HNRNPL Heteroous nuclear ribonucleoprotein L in Bos taurus

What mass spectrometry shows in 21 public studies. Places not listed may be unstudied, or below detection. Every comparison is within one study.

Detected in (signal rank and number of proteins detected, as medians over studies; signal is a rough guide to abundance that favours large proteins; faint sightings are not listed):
• granulosa cells | #200 of 4100 (1 study)
• anterior pituitary | #200 of 3800 (1 study)
• peripheral blood lymphocytes | #150 of 1900 (1 study)
• testis | #330 of 4400 (1 study)
• corpus luteum | #230 of 1700 (1 study)
• arcuate nucleus | #380 of 4300 (1 study)
• myoblasts | #410 of 4800 (1 study)
• blastocyst | #280 of 2200 (2 studies, 160 to 400)
• rumen epithelium | #330 of 3000 (1 study)
• cumulus cells | #290 of 2100 (1 study)
• MDBK cells | #450 of 3100 (1 study)
• MDBK cells (Bos taurus with Caprine alphaherpesvirus 1) | #470 of 3100 (1 study)
• kidney | #900 of 5200 (1 study)
• oocytes | #300 of 560 (1 study)
• endometrial epithelial cells | #540 of 1700 (1 study)
• submandibular gland | #750 of 3100 (1 study)
• milk somatic cells | #630 of 1500 (1 study)
• cerebral cortex | #620 of 1200 (1 study)
• 4-6 cell embryo | #960 of 1600 (1 study)
• embryo | #990 of 1700 (1 study)

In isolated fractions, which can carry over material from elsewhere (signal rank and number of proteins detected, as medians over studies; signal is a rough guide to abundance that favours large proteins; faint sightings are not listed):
• endometrium, decellularized extracellular matrix | #230 of 1900 (1 study)
• ovarian medulla, decellularized extracellular matrix | #270 of 2200 (1 study)
• uterine fluid, extracellular vesicles | #230 of 1200 (1 study)
• oviduct, decellularized extracellular matrix | #400 of 2500 (1 study)
• ovarian cortex, decellularized extracellular matrix | #370 of 1900 (1 study)

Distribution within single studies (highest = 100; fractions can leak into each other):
• blastocyst 100, 4-6 cell embryo 13, 8-12 cell embryo 6

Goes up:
• blastocyst vs 8-12 cell stage — pools of 4 in vivo-developed embryos from Holstein donor cows — 6.1× (n=4)

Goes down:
• pregnancy month >7 vs month 1-2 — corpus luteum of German Fleckvieh dairy cows — 2.3× (n=8)

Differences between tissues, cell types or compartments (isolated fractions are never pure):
• endometrium vs oviduct — Bos taurus decellularized extracellular matrix — 1.5× higher (n=10)